# GLYMA_11G122700, Uncharacterized protein, Glycine max

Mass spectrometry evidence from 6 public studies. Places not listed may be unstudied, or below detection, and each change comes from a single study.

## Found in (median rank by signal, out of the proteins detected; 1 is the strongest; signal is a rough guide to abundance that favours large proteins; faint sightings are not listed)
• root | #580 of 5500 (1 study)
• alternative protein food | #840 of 4300 (1 study)
• leaf | #1000 of 4500 (2 studies, 360 to 1700)
• miso (microbial community with Glycine max) | #550 of 1200 (1 study)
• leaf (Glycine max with Tetranychus urticae) | #560 of 840 (1 study)
• tofu | #900 of 1300 (1 study)

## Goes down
• flooding (2 days) vs non-flooded, in wild type [roots including hypocotyl of 4-day-old soybean seedlings, cultivar Enrei]: 1.6-fold (n=3)